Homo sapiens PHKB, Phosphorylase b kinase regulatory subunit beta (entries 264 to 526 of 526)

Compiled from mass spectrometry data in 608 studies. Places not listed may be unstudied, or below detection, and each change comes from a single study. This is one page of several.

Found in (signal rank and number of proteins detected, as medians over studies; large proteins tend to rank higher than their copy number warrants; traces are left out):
- HEK293T cells [rank 3600 of 7300 (17 studies, middle half 2800 to 4700)]
- pancreatic cancer cells [rank 3600 of 7000 (2 studies, 3200 to 3900)]
- LS180 cells [rank 4400 of 11000 (1 study)]
- pancreas [rank 3400 of 6200 (1 study)]
- iPSC-derived astrocytes [rank 3500 of 6900 (3 studies, 3000 to 4700)]
- iPSC-derived cardiac cells [rank 3500 of 6800 (1 study)]
- cholangiocytes [rank 3700 of 7500 (1 study)]
- valve interstitial cells [rank 3700 of 7600 (1 study)]
- HT-29 cells [rank 3900 of 8300 (4 studies, 2700 to 5000)]
- THP-1 cells [rank 3400 of 6200 (4 studies, 2300 to 4100)]
- exocrine pancreas parenchyma [rank 3300 of 5900 (1 study)]
- OV81.2 cells [rank 3700 of 7200 (1 study)]
- monocyte-derived mature dendritic cells (Homo sapiens with Human alphaherpesvirus 1) [rank 2700 of 3900 (1 study)]
- HaCaT cells [rank 4000 of 8400 (3 studies, 2900 to 4400)]
- temporal artery [rank 2800 of 4200 (1 study)]
- DAOY cells [rank 3300 of 5900 (2 studies, 2700 to 4000)]
- stem cell-derived cardiomyocyte aggregates [rank 2700 of 4000 (1 study)]
- EGI-1 cells [rank 3300 of 5800 (1 study)]
- Huh7 cells [rank 3900 of 8200 (5 studies, 3600 to 4900)]
- lymphoma cell lines [rank 4200 of 9100 (1 study)]
- MEG-01 cells [rank 3700 of 7300 (2 studies, 3400 to 4000)]
- BT-474 cells [rank 3400 of 5800 (4 studies, 1700 to 3800)]
- SW1463 cells [rank 4100 of 8600 (1 study)]
- mesenchymal stem cells [rank 3700 of 6900 (2 studies, 3200 to 4100)]
- MCF10A cells [rank 3800 of 7300 (4 studies, 2000 to 4000)]
- dermal fibroblasts [rank 3300 of 5700 (3 studies, 3200 to 3800)]
- GAMG cells [rank 3700 of 7000 (2 studies, 2800 to 4600)]
- KMS-34 cells [rank 3000 of 4700 (1 study)]
- HEK293 cells [rank 3800 of 7200 (25 studies, middle half 3200 to 4500)]
- U-87 MG cells [rank 3800 of 7400 (3 studies, 340 to 5100)]
- kidney [rank 3600 of 6400 (1 study)]
- colon goblet cells [rank 3700 of 6800 (1 study)]
- transplanted colon organoids [rank 3100 of 4700 (1 study)]
- MDA-MB-231 cells [rank 3700 of 6800 (10 studies, middle half 3000 to 4100)]
- Hep3B2.1-7 cells [rank 3600 of 6600 (1 study)]
- BT-549 cells [rank 3800 of 7200 (2 studies, 3400 to 4200)]
- SK-MEL-147 cells [rank 4000 of 8000 (1 study)]
- induced neurons [rank 4000 of 7800 (2 studies, 3900 to 4000)]
- HFFF2 cells [rank 3700 of 6700 (1 study)]
- ovarian tumor [rank 3900 of 7300 (3 studies, 3700 to 4400)]
- BLM cells [rank 4000 of 7700 (1 study)]
- HCT116 cells [rank 3800 of 7100 (10 studies, middle half 3500 to 4500)]
- 2-cell embryo [rank 3600 of 6100 (1 study)]
- iPSC-derived neurons [rank 4100 of 8100 (3 studies, 3900 to 4400)]
- placenta barrier model [rank 3900 of 7000 (1 study)]
- A375 cells [rank 4200 of 8000 (4 studies, 3600 to 5100)]
- T cells [rank 3400 of 5400 (1 study)]
- MOLT-4 cells [rank 3500 of 5600 (2 studies, 3200 to 3800)]
- SK-OV-3 cells [rank 3200 of 4800 (1 study)]
- pericytes (Homo sapiens with Human immunodeficiency virus 1 with Severe acute respiratory syndrome coronavirus 2) [rank 3800 of 6500 (1 study)]
- H1299 cells [rank 4100 of 7500 (2 studies, 3000 to 5100)]
- synovial fibroblasts [rank 3600 of 6000 (1 study)]
- THP-1 macrophages (Homo sapiens with Vaccinia virus) [rank 4000 of 7200 (1 study)]
- microglia [rank 4000 of 7200 (1 study)]
- BE(2)-C cells [rank 4100 of 7400 (1 study)]
- aortic endothelial cells [rank 4400 of 8600 (1 study)]
- HT-1080 cells [rank 4400 of 8500 (2 studies, 4100 to 4700)]
- HMy2.C1R cells [rank 4200 of 7700 (1 study)]
- RCC4 cells [rank 3800 of 6300 (1 study)]
- peripheral blood leukemia cells [rank 3600 of 5700 (2 studies, 3500 to 3700)]
- pericytes (Homo sapiens with Severe acute respiratory syndrome coronavirus 2) [rank 3900 of 6500 (1 study)]
- brain endothelial cells [rank 4400 of 8500 (1 study)]
- naive T cells [rank 3500 of 5400 (1 study)]
- T24 cells [rank 4200 of 7700 (2 studies, 2900 to 5600)]
- jejunal enteroids [rank 4000 of 6700 (1 study)]
- skin tumor [rank 3900 of 6500 (1 study)]
- glioma stem cells [rank 4500 of 8500 (2 studies, 4300 to 4600)]
- lung tumor [rank 4000 of 6800 (2 studies, 3700 to 4300)]
- fibroblasts (Homo sapiens with Murine respirovirus) [rank 4100 of 7300 (1 study)]
- LP-1 cells [rank 4400 of 8100 (1 study)]
- medulloblastoma [rank 4400 of 8200 (1 study)]
- fibroblasts [rank 4200 of 7300 (1 study)]
- A2780 cells [rank 4300 of 7600 (2 studies, 4000 to 4500)]
- prostate cancer cells [rank 4900 of 9600 (1 study)]
- cancer-associated fibroblasts [rank 4000 of 6700 (2 studies, 3700 to 4400)]
- medulloblastoma tumor [rank 4500 of 8300 (1 study)]
- colorectal tumor [rank 4500 of 8000 (2 studies, 3800 to 5100)]
- Caco-2 cells (Homo sapiens with Severe acute respiratory syndrome coronavirus 2) [rank 4300 of 7400 (1 study)]
- cancer cell lines [rank 4100 of 6900 (2 studies, 3400 to 4900)]
- skin organoid epidermis [rank 4200 of 7100 (1 study)]
- colorectal cancer organoids [rank 4000 of 6300 (2 studies, 3700 to 4200)]
- breast [rank 3800 of 5900 (1 study)]
- jejunal enterocytes [rank 3900 of 6200 (1 study)]
- iPSC-derived cardiomyocytes [rank 4700 of 8800 (2 studies, 4000 to 5400)]
- hepatic stellate cells [rank 4000 of 6400 (1 study)]
- AsPC-1 cells [rank 4100 of 6700 (1 study)]
- NCI-H660 cells [rank 4900 of 9500 (1 study)]
- HFFF2 cells (Homo sapiens with Human betaherpesvirus 5) [rank 4200 of 6800 (1 study)]
- NCI-H292 cells [rank 3900 of 6000 (1 study)]
- lung endothelial cells [rank 4700 of 8500 (1 study)]
- 293T cells [rank 4500 of 7600 (1 study)]
- iPSC-derived microglia [rank 4100 of 6500 (1 study)]
- Ramos cells [rank 4200 of 6700 (2 studies)]
- SW620 cells [rank 4200 of 6800 (3 studies, 3200 to 5000)]
- 293T cells (Homo sapiens with Severe acute respiratory syndrome coronavirus 2) [rank 4500 of 7600 (1 study)]
- peripheral blood AML blasts [rank 3800 of 5500 (1 study)]
- HUVEC [rank 4900 of 8900 (2 studies, 4400 to 5300)]
- SD-1 cells [rank 3900 of 5700 (1 study)]
- endothelial colony forming cells [rank 4700 of 8300 (1 study)]
- iPSC-derived macrophages [rank 4400 of 7200 (2 studies, 2600 to 6300)]
- NCI-H2030 cells [rank 4100 of 6200 (1 study)]
- T-ALL cells [rank 4500 of 7500 (1 study)]
- 1BR3-hTERT cells [rank 4500 of 7400 (1 study)]
- kidney endothelial cells [rank 4900 of 8500 (1 study)]
- LPS141 cells [rank 4800 of 8200 (1 study)]
- EBC-1 cells [rank 4500 of 7100 (1 study)]
- gastric cancer cell lines [rank 4700 of 7500 (1 study)]
- blood outgrowth endothelial cells [rank 4900 of 8300 (1 study)]
- DU145 cells [rank 4300 of 6200 (2 studies, 4100 to 4400)]
- jejunal mucosa [rank 4400 of 6400 (1 study)]
- liver metastasis [rank 4600 of 7000 (1 study)]
- PANC-1 cells [rank 4700 of 7200 (4 studies, 3000 to 5300)]
- cardiac endothelial cells [rank 5100 of 8400 (1 study)]
- Huh7 cells (Homo sapiens with Severe acute respiratory syndrome coronavirus 2) [rank 4800 of 7600 (1 study)]
- SW480 cells [rank 5100 of 8500 (3 studies, 4400 to 5600)]
- induced pluripotent stem cells [rank 4900 of 7800 (9 studies, middle half 4500 to 5100)]
- fibroblasts (Homo sapiens with human cytomegalovirus) [rank 4500 of 6600 (1 study)]
- iPSC-derived dopaminergic neurons [rank 5200 of 8800 (1 study)]
- liver endothelial cells [rank 5100 of 8400 (1 study)]
- KYSE-270 cells [rank 5200 of 8300 (1 study)]
- T-REx-293 cells [rank 5400 of 8900 (1 study)]
- KCNR cells [rank 5400 of 8700 (1 study)]
- HFFF-TERT fibroblasts (Homo sapiens with human cytomegalovirus) [rank 4900 of 7300 (1 study)]
- Mast97 cells [rank 5400 of 8700 (1 study)]
- melanoma [rank 5000 of 7400 (2 studies, 4800 to 5200)]
- head and neck squamous cell carcinoma tumor [rank 5700 of 9200 (1 study)]
- SNU-C5 cells [rank 5300 of 8000 (1 study)]
- IMR-90 cells [rank 5200 of 7500 (1 study)]
- Merkel cell carcinoma xenograft tumor (Homo sapiens with Mus musculus) [rank 6200 of 11000 (1 study)]
- SNU-C5 cells (Homo sapiens with Escherichia coli) [rank 5700 of 9100 (1 study)]
- MAST109 cells [rank 5700 of 8700 (1 study)]
- DLD-1 cells [rank 5900 of 8900 (3 studies, 2300 to 6100)]
- SK-MEL-2 cells [rank 5600 of 8000 (1 study)]
- Flp-In T-REx 293 cells [rank 5700 of 8300 (1 study)]
- trophectoderm-like cells [rank 5800 of 8600 (1 study)]
- COR-L24 cells [rank 5900 of 8500 (1 study)]

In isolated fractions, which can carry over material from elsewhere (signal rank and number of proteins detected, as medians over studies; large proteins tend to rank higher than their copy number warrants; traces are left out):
- LNCaP cells, extracellular vesicles [rank 600 of 3800 (1 study)]
- spinal cord, synaptoneurosomes [rank 820 of 5500 (1 study)]
- PC-3 cells, extracellular vesicles [rank 760 of 3600 (1 study)]
- liver, microsomes [rank 890 of 3800 (1 study)]
- retinal pigment epithelium, mitochondria-enriched fraction [rank 970 of 4100 (1 study)]
- brain white matter, myelin [rank 1000 of 4600 (1 study)]
- cerebral cortex, synaptoneurosomes [rank 1100 of 5400 (1 study)]
- angular gyrus, sarkosyl-insoluble fraction [rank 1600 of 7500 (1 study)]

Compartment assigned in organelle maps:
- cytosol (UniProt gives cell membrane) [NCI-H1568 cells, NCI-H1975 cells, NCI-H2009 cells, NCI-H727 cells, HEK293 cells, iNeurons]
- cytosol, including cytoskeleton (UniProt gives cell membrane) [HCC827 cells, MCF7 cells, NCI-H322 cells]

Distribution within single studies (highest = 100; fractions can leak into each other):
- kidney cancer cell lines 100, breast cancer cell lines 75, thyroid cancer cells 69, large intestine cancer cell lines 68, down to autonomic ganglia cancer cell lines 39
- SK-BR-3 cells 100, HCC70 cells 68, HCC1954 cells 68, HCC1937 cells 54, down to BT-549 cells 34
- hepatocytes 100, Kupffer cells 48, liver sinusoidal endothelial cells 6, hepatic stellate cells 5
- MM1 cells 100, HL-60 cells 78, ML-2 cells 72, SKM-1 cells 62, down to SD-1 cells 16
- Kasumi-10 cells 100, PEER cells 84, COG-LL-394h cells 82, COG-LL-355h cells 81, down to MOLT-16 cells 49
- TT cells 100, KYSE-270 cells 19, COR-L24 cells 17, SU.86.86 cells 12
- Jurkat cells 100, CAL-33 cells 85, SK-N-AS cells 69, HEK293T cells 50
- HepG2 cells 100, SNU-387 cells 80, HuH-1 cells 63, Huh7 cells 57, down to PH5CH hepatocytes 30
- NCI-H1975 cells 100, Jurkat cells 93, A431 cells 74, K562 cells 71, down to SK-MEL-2 cells 24
- MIA PaCa-2 cells 100, Panc 10.05 cells 85, SW1990 cells 85, PANC-1 cells 50, down to HPAC cells 20
- HepG2 cells 100, SNU-387 cells 80, HuH-1 cells 63, Huh7 cells 56, down to PH5CM-LTb1 cells 23
- fractions of neural stem cells: cytosol 100, whole 84, nucleus 25
- fractions of MDA-MB-231 cells: small extracellular vesicles 100, blebbisomes 27, large extracellular vesicles 21, motile vesicles 19

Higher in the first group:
- surgically resected breast tissue from patients with triple-negative breast cancer | triple-negative breast tumor vs matched adjacent non-tumor tissue | 1.6x (n=9)
- human Calu-3 cells | SARS-CoV-2 infection (24 h) vs mock | 1.6x (n=3)
- 10-week cortical organoids differentiated from human induced pluripotent stem cells vs human induced pluripotent stem cells (UCLiOO017-A-1 line) | cortical organoids (BrainPhys medium) vs undifferentiated iPSCs | 1.5x (n=3)
- human neocortex-derived neuroepithelial stem cell cultures | 90 days of differentiation vs undifferentiated stem cells | 1.9x (n=3)
- human neocortex-derived neuroepithelial stem cell cultures | 120 days of differentiation vs undifferentiated stem cells | 1.5x (n=2)
- adipocytes differentiated in culture from stromal vascular fraction cells of human subcutaneous adipose tissue | rosiglitazone vs solvent control | 2.5x (n=7)
- embryoid bodies differentiated from human HS980 embryonic stem cells vs human HS980 embryonic stem cells | embryoid body differentiation vs undifferentiated stem cells | 1.4x (n=3)
- human HT-29 colorectal adenocarcinoma cells | 25 µM mitragynine (24 h) vs DMSO vehicle | quantified only in 25 µM mitragynine (n=5)
- H9 human embryonic stem cells differentiating into induced neurons by NGN2 induction | day 2 vs day 0 of neuronal differentiation | 1.5x (n=2)
- H9 human embryonic stem cells differentiating into induced neurons by NGN2 induction | day 4 vs day 0 of neuronal differentiation | 1.9x (n=2)
- H9 human embryonic stem cells differentiating into induced neurons by NGN2 induction | day 6 vs day 0 of neuronal differentiation | 1.9x (n=2)
- H9 human embryonic stem cells differentiating into induced neurons by NGN2 induction | day 8 vs day 0 of neuronal differentiation | 1.4x (n=2); this study has 2 more such comparisons
- decellularized extracellular matrix deposited by iPSC-derived cardiac fibroblasts | pro-fibrotic conditions (no bFGF, higher seeding density) vs control (bFGF) | 2.5x (n=3)
- human iPSC-derived cardiomyocytes | day 60 vs day 5 of maturation, wild type | 3.6x (n=3)
- human iPSC-derived cardiomyocytes | day 60 vs day 5 of maturation, cTnC D65A mutant | 2.9x (n=3)
- human induced pluripotent stem cells differentiated into keratinocytes in culture | day 17 of differentiation vs day 0 | 2.1x (n=5)
- adjacent non-tumour kidney tissue from patients with chromophobe renal cell carcinoma | chromophobe renal cell carcinoma tumour vs adjacent healthy kidney tissue | quantified only in chRCC tumour (n=10)
- human LNCaP prostate cancer cells vs human RWPE-1 benign prostate epithelial cells | LNCaP prostate cancer cells vs benign RWPE-1 cells, both in MEM | 2.2x (n=3)
- human MCF7 breast cancer cells | long-term estrogen-deprived (LTED) vs parental, both serum-starved and unstimulated | 1.7x (n=3)
- human MCF7 breast cancer cells | tamoxifen-resistant (TAMR) vs parental, both serum-starved and unstimulated | 2x (n=3)
- human MCF7 breast cancer cells | long-term estrogen-deprived (LTED) cells in their own estrogen-free medium vs parental cells in normal medium | 1.8x (n=3)
- human MCF7 breast cancer cells | tamoxifen-resistant (TAMR) cells with 4-hydroxytamoxifen vs parental cells in normal medium | 2.3x (n=3)
- human MCF7 breast cancer cells | long-term estrogen deprivation vs parental regular medium | 1.8x (n=3)
- primary human myotubes differentiated in culture from skeletal muscle myoblasts in serum-free medium | IGF1 supplementation vs none, day 8 of differentiation | 4.7x (n=4)
- primary human myotubes differentiated in culture from skeletal muscle myoblasts in serum-free medium | day 10 vs day 1 of differentiation, with IGF1 | 1.6x (n=4)
- human ReNcell neural stem cells differentiated into neurons | day 3 vs day 0 of neuronal induction, 2D culture | 1.4x (n=2)
- human ReNcell neural stem cells differentiated into neurons | day 8 vs day 0 of neuronal induction, 2D culture | 1.8x (n=2)
- human ReNcell neural stem cells differentiated into neurons | day 18 vs day 0 of neuronal induction, 2D culture | 2.3x (n=2)
- human ReNcell neural stem cells differentiated into neurons | day 8 vs day 0 of neuronal induction, 3D culture | 1.6x (n=2)
- human ReNcell neural stem cells differentiated into neurons | day 18 vs day 0 of neuronal induction, 3D culture | 2x (n=2)
- human SH-SY5Y neuroblastoma cells | differentiated vs undifferentiated, wild type | 3x (n=3)
- human SW620 colorectal adenocarcinoma cells vs human SW480 colorectal adenocarcinoma cells | SW620 vs SW480 cells | 1.5x (n=3)
- laser-microdissected grey matter of temporal cortex from human post-mortem brain | semantic dementia vs non-demented controls | 1.5x (n=22)
- human naive pluripotent stem cells differentiated in 2D culture toward trophectoderm | 2% DMSO vs N2B27 medium without DMSO | 1.7x
- human U-2 OS osteosarcoma cells | CPSF6 knockdown vs non-silencing control, both at 39 °C | 1.6x (n=4)

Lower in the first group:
- human A375 melanoma cells | CR-1-31-B (10 nM, 36 h) vs DMSO | 1.5x (n=4)
- extracellular vesicles isolated from human amniotic fluid | term vs second trimester gestation | 1.6x (n=6)
- human FreeStyle 293-F (HEK293) suspension cells | AAV5 triple transfection (72 h) vs mock transfection | 2.7x (n=3)
- human HEK293T cells | cPDS vs untreated | 2.6x (n=5)
- human induced pluripotent stem cells 201B7 vs human dermal fibroblasts HDF1388 in culture | iPSC 201B7 vs parental dermal fibroblasts | 1.8x (n=3)
- human NGN3-inducible iPSC-derived neurons (NGN3m line) differentiated in culture | day 5 vs day 3 of doxycycline-induced NGN3 differentiation | quantified only in Day 3 (n=3)
- human Ff-I01 iPSCs differentiated into hepatocyte-like cells in 2D culture | day 7 of differentiation vs day 0 iPSCs | 1.7x (n=3)
- liver tissue from patients with hepatocellular carcinoma | hepatocellular carcinoma tumor vs adjacent non-tumor tissue | 6.1x (n=124)
- liver tissue of hepatocellular carcinoma patients | hepatocellular carcinoma tumor vs matched adjacent non-tumor tissue | 5x (n=8)
- formalin-fixed paraffin-embedded liver tissue from patients with hepatocellular carcinoma | lymphocyte-rich hepatocellular carcinoma vs adjacent normal tissue | 1.9x (n=13)
- immune cell-depleted cell pellets (tumor, hepatocyte and stromal cells) from liver tissue of patients with hepatocellular carcinoma | hepatocellular carcinoma tumor vs adjacent non-tumorous liver | 4.8x (n=29)
- RIPA-insoluble protein fraction of human liver tissue | severe alcohol-related hepatitis vs healthy liver | 2.9x (n=11)
- human OMM2.5 uveal melanoma cells expressing Cas9 with a doxycycline-inducible CDS2 sgRNA | doxycycline-induced CDS2 knockout vs DMSO vehicle | 1.4x (n=3)
- laser-microdissected cells from formalin-fixed prostate tissue of a patient with signet ring cell carcinoma | signet ring carcinoma cells vs non-cancerous epithelial cells | 1.7x (n=3)
- in vitro differentiated human SGBS adipocytes | 10 µM TBBPA vs DMSO (8 days) | 2.1x (n=4)
- in vitro differentiated human SGBS adipocytes | 10 µM TCBPA vs DMSO (8 days) | 1.8x (n=4)
- human SK-N-BE2 neuroblastoma cells | VZV infection (30 h) vs uninfected | 1.5x (n=4)
- human SKOV3-IP1 ovarian cancer cells | 500 nM decitabine vs untreated | 1.7x (n=3)

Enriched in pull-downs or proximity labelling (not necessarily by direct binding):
- anti-FLAG pull-downs from human 293FT cells | FLAG-SPSB1 pull-down vs empty vector pull-down | 5.7x (n=4)
- anti-HA pull-downs from human A375 melanoma cells | HA-EDEM2 pull-down vs empty vector pull-down | 8.5x (n=3)
- anti-FLAG pull-downs from human BT-16 atypical teratoid rhabdoid tumor cells | 3xFLAG-AMBRA1 pull-down vs 3xFLAG alone, both with pevonedistat | quantified only in BT16 AMBRA1 inhibitor (n=5)
- anti-FLAG pull-downs from human CHLA-06 atypical teratoid rhabdoid tumor cells | 3xFLAG-AMBRA1 pull-down vs 3xFLAG alone, both with pevonedistat | 2.2x (n=5)
- anti-FLAG pull-downs from human CHLA-266 atypical teratoid rhabdoid tumor cells | 3xFLAG-AMBRA1 pull-down vs 3xFLAG alone, both with pevonedistat | 3.2x (n=5)
- Sid-bait resin pull-downs from human cultured cells | Sid bait pull-down vs resin without bait, untreated cells | quantified only in untreated, Sid (n=3)
- Sid-bait resin pull-downs from human cultured cells | Sid bait pull-down vs resin without bait, monensin-treated cells | quantified only in monensin, Sid (n=3)
- anti-FLAG pull-downs from human Flp-In T-REx HEK293 cells inducibly expressing V5-FLAG-tagged GCase or empty vector | wild-type GCase pull-down vs empty vector control | 7.9x (n=2)
- anti-FLAG pull-downs from human Flp-In T-REx HEK293 cells inducibly expressing V5-FLAG-tagged GCase or empty vector | E326K GCase pull-down vs empty vector control | 8.3x (n=2)
- anti-FLAG pull-downs from human Flp-In T-REx HEK293 cells inducibly expressing V5-FLAG-tagged GCase or empty vector | L444P GCase pull-down vs empty vector control | 6.9x (n=2)
- APEX2 proximity-labelling streptavidin pull-downs from human HEK293 Flp-In T-REx cells | APEX2-ULK1 vs APEX2 alone, both with non-targeting siRNA | 5.1x (n=3)
- cell surface of human 293T cells | biotinylated glycoproteins vs non-biotinylated background, parental cells | quantified only in PAR surface (n=4)
- streptavidin pull-downs with biotinylated monobodies from human K562 cell lysate | AS25 monobody pull-down vs HA4 Y87A control monobody pull-down | 6.3x (n=3)
- human Group 3 medulloblastoma cells | NDP52 IP vs control IP, both irradiated | quantified only in NDP52 IP irradiated (n=3)
- StcE E447D mucin pull-downs from human SK-BR-3 breast cancer cell lysate vs human SK-BR-3 breast cancer cell lysate | StcE E447D pull-down vs unenriched lysate | 18x (n=3)
- APEX2 proximity-labelling streptavidin pull-downs from human U2OS Flp-In T-REx cells expressing mitochondria-anchored FRB-FIS1 | APEX2-ULK1 wild type vs APEX2 alone, both tethered to mitochondria | 5.2x (n=3)

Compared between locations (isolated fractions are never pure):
- Homo sapiens CD4+ T cells | nucleus vs cytosol, resting cells | 2.7x lower (n=3)
- Homo sapiens CD4+ T cells | membrane/organelle fraction vs cytosol, resting cells | 2.8x lower (n=3)
- human HEK293T cells expressing cleavable epitope-tagged REEP5 | microsomes vs cell lysate | 1.6x higher (n=3)
- Homo sapiens | hepatic stellate cells vs hepatocytes | 18x lower (n=3)
- Homo sapiens | HepG2 cells vs PH5CH hepatocytes | 3.3x higher (n=3)
- Homo sapiens | HLE cells vs PH5CH hepatocytes | 1.7x higher (n=3)
- extracellular vesicles from conditioned medium of human Jurkat cells | 100,000 g pellet vs 10,000 g pellet | 1.6x lower (n=3)
- Homo sapiens | liver sinusoidal endothelial cells vs hepatocytes | 16x lower (n=3)
- extracellular vesicles from human MDA-MB-231 breast cancer cells | MoVes vs small EVs | 5x lower (n=3)
- human neural stem cells | nucleus vs whole cell input | 3.2x lower (n=4)
- human neural stem cells | nucleus vs cytosol | 3.8x lower (n=4)
- Homo sapiens | RKO cells vs iPSCs | 1.4x higher (n=3)
- Homo sapiens skeletal muscle | type II vs type I fibers, before training | 2.2x higher (n=12)
- Homo sapiens skeletal muscle | type II vs type I fibers, before training | 1.8x higher (n=12)
- Homo sapiens skeletal muscle fibers | fast-twitch vs slow-twitch fibers, before training | 2.8x higher (n=5)
- Homo sapiens | type 2 vs type 1 fibres, before training | 2x higher (n=4)

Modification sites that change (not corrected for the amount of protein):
- S27 phosphorylation (Q93100): human HaCaT cells | 10% serum (10 min) vs untreated | 1.8x higher (n=4)
- S27 phosphorylation (Q93100): left ventricle myocardium of adult humans | advanced heart failure vs non-failing control | 2.1x lower (n=8)
- S27 phosphorylation (Q93100): human hepatocellular carcinoma cells, phosphopeptide-enriched | glucagon vs vehicle | quantified only in glucagon (n=4)
- S27 phosphorylation (Q93100): human Jurkat T cells | activation for 6 h vs unstimulated | 1.7x lower (n=3)
- S27 phosphorylation (Q93100): human Jurkat T cells | activation for 18 h vs unstimulated | 1.8x higher (n=3)
- S27 phosphorylation (Q93100): human ML-1 cells | 10% serum (10 min) vs untreated | 1.8x higher (n=4)
- S27 phosphorylation (Q93100): human PANC-1 pancreatic carcinoma cells | vvDD-IL2 vaccinia virus infection vs mock | 1.7x lower (n=4)
- S27 phosphorylation (Q93100): human retinal pigment epithelial cells | USP7 inhibitor (2 h) vs untreated | 2x higher (n=3)
- S27 phosphorylation (Q93100): human retinal pigment epithelial cells | USP7 inhibitor (4 h) vs untreated | 2.2x higher (n=2)
- S27 phosphorylation (Q93100): human RPE1 epithelial cells | DYRK1B-SFB overexpression (doxycycline, 36 h) vs DYRK1B control line | 1.6x higher (n=2)
- S27 phosphorylation (Q93100): differentiated human SGBS adipocytes at day 12 | 2 µM rosiglitazone vs solvent control | 12x higher (n=4)
- S27 phosphorylation (Q93100): differentiated human SGBS adipocytes at day 12 vs human SGBS preadipocytes | differentiated adipocytes (solvent) vs preadipocytes | 2.8x lower (n=4)
- S27 phosphorylation (Q93100): CMAS knockout THP-1 macrophages stimulated with LPS | soluble Siglec-9 glycopolypeptide vs vehicle, both with LPS for 5 min | 1.3x lower (n=3)
- S27 phosphorylation (Q93100): CMAS knockout THP-1 macrophages stimulated with LPS | lipid-tethered Siglec-9 glycopolypeptide vs vehicle, both with LPS for 5 min | 1.4x lower (n=3)
- S34 phosphorylation (Q93100): human cardiac myocytes (HCM) in culture | 10% serum (10 min) vs untreated | 4x higher (n=4)
- S34 phosphorylation (Q93100): human HaCaT cells | 10% serum (10 min) vs untreated | 11x higher (n=4)
- S700 phosphorylation (Q93100): washed blood platelets from healthy adult volunteers | CRP-XL (10 µg/ml, 5 min) vs resting | 1.4x lower (n=5)
- S827 phosphorylation (Q93100): human HepG2 cells | 10% serum (10 min) vs untreated | 8.4x lower (n=4)
- T44 phosphorylation (Q93100): human HaCaT cells | 10% serum (10 min) vs untreated | 78x lower (n=4)